## Cavia porcellus Phosphoacetylglucosamine mutase (PGM3)

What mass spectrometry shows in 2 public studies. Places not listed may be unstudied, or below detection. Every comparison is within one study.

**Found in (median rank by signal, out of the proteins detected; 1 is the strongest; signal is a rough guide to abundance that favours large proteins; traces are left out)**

  choroid  no. 400 of 6700 (1 study)
  sclera  no. 400 of 6100 (1 study)
  retina  no. 580 of 6600 (1 study)
  cochlea  no. 530 of 1300 (1 study)